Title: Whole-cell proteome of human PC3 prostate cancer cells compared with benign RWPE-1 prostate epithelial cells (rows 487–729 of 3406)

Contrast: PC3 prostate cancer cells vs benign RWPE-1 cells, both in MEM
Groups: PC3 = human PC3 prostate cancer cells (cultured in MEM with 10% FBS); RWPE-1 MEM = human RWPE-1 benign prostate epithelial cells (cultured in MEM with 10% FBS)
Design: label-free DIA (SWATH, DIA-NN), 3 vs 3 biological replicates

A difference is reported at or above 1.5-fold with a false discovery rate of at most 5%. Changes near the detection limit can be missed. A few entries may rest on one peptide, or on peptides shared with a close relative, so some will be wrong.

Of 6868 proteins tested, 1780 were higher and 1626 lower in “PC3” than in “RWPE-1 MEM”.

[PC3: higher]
GALNT4 Polypeptide N-acetylgalactosaminyltransferase 4  5.2x, 3/3 agree
FGGY FGGY carbohydrate kinase domain-containing protein  5.2x, 3/3 agree
PLEC Plectin  5.1x, 3/3 agree
CTSZ Cathepsin Z  5.1x, 3/3 agree
WFS1 Wolframin  5.1x, 3/3 agree
SELENBP1 Methanethiol oxidase  5.1x, 3/3 agree
AKAP12 A-kinase anchor protein 12  5x, 3/3 agree
RRM2 Ribonucleoside-diphosphate reductase subunit M2  5x, 3/3 agree
NT5DC2 5'-nucleotidase domain-containing protein 2  4.9x, 3/3 agree
FUT11 GDP-fucose protein O-fucosyltransferase 4  4.9x, 3/3 agree
GLRX Glutaredoxin-1  4.8x, 3/3 agree
CRTAP Cartilage-associated protein  4.8x, 3/3 agree
DBN1 Drebrin  4.8x, 3/3 agree
SLC27A1 Long-chain fatty acid transport protein 1  4.8x, 3/3 agree
EPHA2 Ephrin type-A receptor 2  4.8x, 3/3 agree
GFUS GDP-L-fucose synthase  4.8x, 3/3 agree
SH3BGRL3 SH3 domain-binding glutamic acid-rich-like protein 3  4.8x, 3/3 agree
TCAF2 TRPM8 channel-associated factor 2  4.8x, 3/3 agree
HLCS Biotin--protein ligase  4.8x, 3/3 agree
IQSEC2 IQ motif and SEC7 domain-containing protein 2  4.8x, 3/3 agree
ZFYVE1 Zinc finger FYVE domain-containing protein 1  4.8x, 3/3 agree
CMBL Carboxymethylenebutenolidase homolog  4.8x, 3/3 agree
SLC27A3 Long-chain fatty acid transport protein 3  4.7x, 3/3 agree
VTI1B Vesicle transport through interaction with t-SNAREs homolog 1B  4.7x, 3/3 agree
CRELD1 Protein disulfide isomerase CRELD1  4.7x, 3/3 agree
ADO 2-aminoethanethiol dioxygenase  4.7x, 3/3 agree
SLC4A7 Sodium bicarbonate cotransporter 3  4.7x, 3/3 agree
SOX9 Transcription factor SOX-9  4.7x, 3/3 agree
APPL2 DCC-interacting protein 13-beta  4.7x, 3/3 agree
SPAG9 C-Jun-amino-terminal kinase-interacting protein 4  4.7x, 3/3 agree
LPCAT1 Lysophosphatidylcholine acyltransferase 1  4.7x, 3/3 agree
SCRN2 Secernin-2  4.7x, 3/3 agree
FADS2 Acyl-CoA 6-desaturase  4.6x, 3/3 agree
ZC3HAV1L Zinc finger CCCH-type antiviral protein 1-like  4.6x, 3/3 agree
SEC23A Protein transport protein Sec23A  4.6x, 3/3 agree
SEMA4B Semaphorin-4B  4.6x, 3/3 agree
SYNJ2 Synaptojanin-2  4.6x, 3/3 agree
TMSB4X Thymosin beta-4  4.5x, 3/3 agree
AVL9 Late secretory pathway protein AVL9 homolog  4.5x, 3/3 agree
USP13 Ubiquitin carboxyl-terminal hydrolase 13  4.5x, 3/3 agree
MTARC1 Mitochondrial amidoxime-reducing component 1  4.5x, 3/3 agree
ABHD3 Phospholipase ABHD3  4.5x, 3/3 agree
ARMC9 LisH domain-containing protein ARMC9  4.5x, 3/3 agree
ECI2 Enoyl-CoA delta isomerase 2  4.5x, 3/3 agree
CSTB Cystatin-B  4.4x, 3/3 agree
GRAMD2B GRAM domain-containing protein 2B  4.4x, 3/3 agree
TYMS Thymidylate synthase  4.4x, 3/3 agree
NENF Neudesin  4.4x, 3/3 agree
ABI2 Abl interactor 2  4.4x, 3/3 agree
STAT1 Signal transducer and activator of transcription 1-alpha/beta  4.4x, 3/3 agree
CMPK2 UMP-CMP kinase 2, mitochondrial  4.4x, 3/3 agree
MLPH Melanophilin  4.4x, 3/3 agree
MAGED2 Melanoma-associated antigen D2  4.3x, 3/3 agree
MYO1D Unconventional myosin-Id  4.3x, 3/3 agree
UGT8 2-hydroxyacylsphingosine 1-beta-galactosyltransferase  4.3x, 3/3 agree
IFI44 Interferon-induced protein 44  4.3x, 3/3 agree
SLC4A2 Anion exchange protein 2  4.3x, 3/3 agree
DPP4 Dipeptidyl peptidase 4  4.2x, 3/3 agree
CKAP4 Cytoskeleton-associated protein 4  4.2x, 3/3 agree
ANXA7 Annexin A7  4.2x, 3/3 agree
SUMF1 Formylglycine-generating enzyme  4.2x, 3/3 agree
SYNGR2 Synaptogyrin-2  4.2x, 3/3 agree
PLBD2 Putative phospholipase B-like 2  4.2x, 3/3 agree
ACADS Short-chain specific acyl-CoA dehydrogenase, mitochondrial  4.2x, 3/3 agree

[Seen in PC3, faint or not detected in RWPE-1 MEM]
TANGO6 Transport and Golgi organization protein 6 homolog  3/3 replicates
ARSD Arylsulfatase D  3/3 replicates
RUSC1 AP-4 complex accessory subunit RUSC1  3/3 replicates
ZCCHC24 Zinc finger CCHC domain-containing protein 24  3/3 replicates
RAD54B DNA repair and recombination protein RAD54B  3/3 replicates
GRAMD1A Protein Aster-A  3/3 replicates
CFAP418 Cilia- and flagella-associated protein 418  3/3 replicates
RIMKLA N-acetylaspartylglutamate synthase A  3/3 replicates
SEC14L4 SEC14-like protein 4  3/3 replicates
PPP1R9A Neurabin-1  3/3 replicates
ARR3 Arrestin-C  3/3 replicates
STX1A Syntaxin-1A  3/3 replicates
PCDHB8/PCDHB4 Protocadherin beta-8  3/3 replicates
LOXL2 Lysyl oxidase homolog 2  3/3 replicates
KIF7 Kinesin-like protein KIF7  3/3 replicates
SERPINE1 Plasminogen activator inhibitor 1  3/3 replicates
NEXN Nexilin  3/3 replicates
CCDC71L Coiled-coil domain-containing protein 71L  3/3 replicates
ACTR3B Actin-related protein 3B  3/3 replicates
OSBP2 Oxysterol-binding protein 2  3/3 replicates
ANO8 Anoctamin-8  3/3 replicates
SGO2 Shugoshin 2  3/3 replicates
SBF2 Myotubularin-related protein 13  3/3 replicates
SPDEF SAM pointed domain-containing Ets transcription factor  3/3 replicates
ARHGAP28 Rho GTPase-activating protein 28  3/3 replicates
KBTBD11 Kelch repeat and BTB domain-containing protein 11  3/3 replicates
F8A1 40-kDa huntingtin-associated protein  3/3 replicates
LIPT1 Lipoyl amidotransferase LIPT1, mitochondrial  3/3 replicates
KIF5C Kinesin heavy chain isoform 5C  3/3 replicates
PHETA1 Sesquipedalian-1  3/3 replicates
NAALADL2 Inactive N-acetylated-alpha-linked acidic dipeptidase-like protein 2  3/3 replicates
TFPI Tissue factor pathway inhibitor  3/3 replicates
LPAR2 Lysophosphatidic acid receptor 2  3/3 replicates
PLEKHA8 Pleckstrin homology domain-containing family A member 8  3/3 replicates
NAPB Beta-soluble NSF attachment protein  3/3 replicates
NAV1 Neuron navigator 1  3/3 replicates
TMC4 Voltage-gated chloride channel TMC4  3/3 replicates
B3GALT1 Beta-1,3-galactosyltransferase 1  3/3 replicates
CEP104 Centrosomal protein of 104 kDa  3/3 replicates
CEMIP Cell migration-inducing and hyaluronan-binding protein  3/3 replicates
PRKCH Protein kinase C eta type  3/3 replicates
FAM118A Protein FAM118A  3/3 replicates
CD99 CD99 antigen  3/3 replicates
RAP1GAP Rap1 GTPase-activating protein 1  3/3 replicates
NDST2 Bifunctional heparan sulfate N-deacetylase/N-sulfotransferase 2  3/3 replicates
PARD6A Partitioning defective 6 homolog alpha  3/3 replicates
SULT1C2 Sulfotransferase 1C2  3/3 replicates
NEURL4 Neuralized-like protein 4  3/3 replicates
IFT140 Intraflagellar transport protein 140 homolog  3/3 replicates
GUCY1A1 Guanylate cyclase soluble subunit alpha-1  3/3 replicates
DSEL Dermatan-sulfate epimerase-like protein  3/3 replicates
SLC25A38 Mitochondrial glycine transporter  3/3 replicates

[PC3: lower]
AJUBA LIM domain-containing protein ajuba  3.9x, 3/3 agree
RPP25 Ribonuclease P protein subunit p25  3.9x, 3/3 agree
TEAD3 Transcriptional enhancer factor TEF-5  3.9x, 2/2 agree
HSPA2 Heat shock-related 70 kDa protein 2  3.9x, 3/3 agree
NXN Nucleoredoxin  3.9x, 3/3 agree
MCCC2 Methylcrotonoyl-CoA carboxylase beta chain, mitochondrial  3.9x, 3/3 agree
MCMBP Mini-chromosome maintenance complex-binding protein  3.9x, 3/3 agree
PM20D2 Xaa-Arg dipeptidase  3.8x, 3/3 agree
COQ8B Atypical kinase COQ8B, mitochondrial  3.8x, 3/3 agree
GAN Gigaxonin  3.8x, 3/3 agree
SDCBP Syntenin-1  3.8x, 3/3 agree
DAB2IP Disabled homolog 2-interacting protein  3.8x, 3/3 agree
TCEA1 Transcription elongation factor A protein 1  3.8x, 3/3 agree
ARL15 ADP-ribosylation factor-like protein 15  3.8x, 3/3 agree
ECHDC1 Ethylmalonyl-CoA decarboxylase  3.8x, 3/3 agree
FRG1 Protein FRG1  3.8x, 3/3 agree
ANP32B Acidic leucine-rich nuclear phosphoprotein 32 family member B  3.8x, 3/3 agree
ACSS1 Acetyl-coenzyme A synthetase 2-like, mitochondrial  3.8x, 3/3 agree
PRKG1 cGMP-dependent protein kinase 1  3.8x, 2/2 agree
ZNF830 Zinc finger protein 830  3.7x, 3/3 agree
SLC44A2 Choline transporter-like protein 2  3.7x, 3/3 agree
DERPC Decreased expression in renal and prostate cancer protein  3.7x, 3/3 agree
QSOX2 Sulfhydryl oxidase 2  3.7x, 3/3 agree
REL Proto-oncogene c-Rel  3.7x, 3/3 agree
SLC43A3 Equilibrative nucleobase transporter 1  3.6x, 3/3 agree
HPSE Heparanase  3.6x, 2/2 agree
AP1M2 AP-1 complex subunit mu-2  3.6x, 3/3 agree
HIKESHI Protein Hikeshi  3.6x, 3/3 agree
IFIT5 Interferon-induced protein with tetratricopeptide repeats 5  3.6x, 3/3 agree
YBX3 Y-box-binding protein 3  3.6x, 3/3 agree
SCARB1 Scavenger receptor class B member 1  3.6x, 3/3 agree
C6orf132 Uncharacterized protein C6orf132  3.6x, 3/3 agree
COASY Bifunctional coenzyme A synthase  3.6x, 3/3 agree
SH2D3A SH2 domain-containing protein 3A  3.6x, 2/2 agree
F11R Junctional adhesion molecule A  3.6x, 3/3 agree
COQ6 Ubiquinone biosynthesis monooxygenase COQ6, mitochondrial  3.5x, 3/3 agree
ITM2B Integral membrane protein 2B  3.5x, 3/3 agree
SPART Spartin  3.5x, 3/3 agree
H3-7 Histone H3-7  3.5x, 3/3 agree
PPWD1 Peptidylprolyl isomerase domain and WD repeat-containing protein 1  3.5x, 3/3 agree
PPL Periplakin  3.5x, 3/3 agree
CBX5 Chromobox protein homolog 5  3.5x, 3/3 agree
FUBP1 Far upstream element-binding protein 1  3.5x, 3/3 agree
LYRM2 LYR motif-containing protein 2  3.5x, 2/2 agree
CHCHD2P9/CHCHD2 Putative coiled-coil-helix-coiled-coil-helix domain-containing protein CHCHD2P9, mitochondrial  3.5x, 3/3 agree
C1QBP Complement component 1 Q subcomponent-binding protein, mitochondrial  3.5x, 3/3 agree
ITPKC Inositol-trisphosphate 3-kinase C  3.5x, 3/3 agree
GLRX3 Glutaredoxin-3  3.5x, 3/3 agree
TNS4 Tensin-4  3.5x, 3/3 agree
OSTF1 Osteoclast-stimulating factor 1  3.5x, 3/3 agree
GNAI1 Guanine nucleotide-binding protein G(i) subunit alpha-1  3.5x, 3/3 agree
IGF2BP3 Insulin-like growth factor 2 mRNA-binding protein 3  3.5x, 3/3 agree
TXN Thioredoxin  3.5x, 3/3 agree
GRHL2 Grainyhead-like protein 2 homolog  3.4x, 3/3 agree
B4GALT1 Beta-1,4-galactosyltransferase 1  3.4x, 3/3 agree
PI4K2A Phosphatidylinositol 4-kinase type 2-alpha  3.4x, 3/3 agree
STRBP Spermatid perinuclear RNA-binding protein  3.4x, 3/3 agree
GLUL Glutamine synthetase  3.4x, 3/3 agree
COQ3 Ubiquinone biosynthesis O-methyltransferase, mitochondrial  3.4x, 3/3 agree
IFIT2 Interferon-induced protein with tetratricopeptide repeats 2  3.4x, 3/3 agree
RBM47 RNA-binding protein 47  3.4x, 3/3 agree
HMG20A High mobility group protein 20A  3.4x, 3/3 agree
ATP1B3 Sodium/potassium-transporting ATPase subunit beta-3  3.4x, 3/3 agree
NOLC1 Nucleolar and coiled-body phosphoprotein 1  3.4x, 3/3 agree

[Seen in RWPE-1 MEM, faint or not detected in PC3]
EPHA4 Ephrin type-A receptor 4  3/3 replicates
FAM83A Protein FAM83A  3/3 replicates
GMEB1 Glucocorticoid modulatory element-binding protein 1  3/3 replicates
KLK10 Kallikrein-10  3/3 replicates
DSG3 Desmoglein-3  3/3 replicates
BTG1 Protein BTG1  3/3 replicates
RELL1 RELT-like protein 1  3/3 replicates
EFS Embryonal Fyn-associated substrate  3/3 replicates
CLIP4 CAP-Gly domain-containing linker protein 4  3/3 replicates
PLPP1 Phospholipid phosphatase 1  3/3 replicates
PGAP4 GPI-N-acetylgalactosamine transferase PGAP4  3/3 replicates
CLYBL Citramalyl-CoA lyase, mitochondrial  3/3 replicates
CYLD Ubiquitin carboxyl-terminal hydrolase CYLD  3/3 replicates
RAB17 Ras-related protein Rab-17  3/3 replicates
IRF2 Interferon regulatory factor 2  3/3 replicates
MAP7D3 MAP7 domain-containing protein 3  3/3 replicates
MEIS3P1/MEIS1/MEIS2/… Putative homeobox protein Meis3-like 1  3/3 replicates
ETV3 ETS translocation variant 3  3/3 replicates
NCR3LG1 Natural cytotoxicity triggering receptor 3 ligand 1  3/3 replicates
PIAS1 E3 SUMO-protein ligase PIAS1  3/3 replicates
ZC3H8 Zinc finger CCCH domain-containing protein 8  3/3 replicates
TPST2 Protein-tyrosine sulfotransferase 2  3/3 replicates
MACC1 Metastasis-associated in colon cancer protein 1  3/3 replicates
SULT1E1 Sulfotransferase 1E1  3/3 replicates
FRY Protein furry homolog  3/3 replicates
BGN Biglycan  3/3 replicates
GATM Glycine amidinotransferase, mitochondrial  3/3 replicates
ENPP5 Ectonucleotide pyrophosphatase/phosphodiesterase family member 5  3/3 replicates
HMGCR 3-hydroxy-3-methylglutaryl-coenzyme A reductase  3/3 replicates
PLLP Plasmolipin  3/3 replicates
NHSL1 NHS-like protein 1  3/3 replicates
NPNT Nephronectin  3/3 replicates
ACKR3 Atypical chemokine receptor 3  3/3 replicates
TMEM51 Transmembrane protein 51  3/3 replicates
COL4A2 Collagen alpha-2(IV) chain  3/3 replicates
GJB3 Gap junction beta-3 protein  3/3 replicates
HMGB4 High mobility group protein B4  3/3 replicates
A2ML1 Alpha-2-macroglobulin-like protein 1  3/3 replicates
CRYAA Alpha-crystallin A chain  3/3 replicates
KLRG2 Killer cell lectin-like receptor subfamily G member 2  3/3 replicates
C18orf21 UPF0711 protein C18orf21  3/3 replicates
RAB38 Ras-related protein Rab-38  3/3 replicates
SRSF8 Serine/arginine-rich splicing factor 8  3/3 replicates
HSPA12A Heat shock 70 kDa protein 12A  3/3 replicates
MIER3 Mesoderm induction early response protein 3  3/3 replicates
SVEP1 Sushi, von Willebrand factor type A, EGF and pentraxin domain-containing protein 1  3/3 replicates
TRMT10A tRNA methyltransferase 10 homolog A  3/3 replicates
MROH6 Maestro heat-like repeat-containing protein family member 6  3/3 replicates
CPEB3 Cytoplasmic polyadenylation element-binding protein 3  3/3 replicates
ANXA9 Annexin A9  3/3 replicates
ADGRG2 Adhesion G-protein coupled receptor G2  3/3 replicates
PTEN Phosphatidylinositol 3,4,5-trisphosphate 3-phosphatase and dual-specificity protein phosphatase PTEN  3/3 replicates
STAT5A Signal transducer and activator of transcription 5A  3/3 replicates
RGS3 Regulator of G-protein signaling 3  3/3 replicates
GRTP1 Growth hormone-regulated TBC protein 1  3/3 replicates
HSD11B2 11-beta-hydroxysteroid dehydrogenase type 2  3/3 replicates
RASEF Ras and EF-hand domain-containing protein  3/3 replicates
PASK PAS domain-containing serine/threonine-protein kinase  3/3 replicates
MYORG Myogenesis-regulating glycosidase  3/3 replicates
GGACT Gamma-glutamylaminecyclotransferase  3/3 replicates
TSPYL2 Testis-specific Y-encoded-like protein 2  3/3 replicates
STAG3 Cohesin subunit SA-3  3/3 replicates
RXYLT1 Ribitol-5-phosphate xylosyltransferase 1  3/3 replicates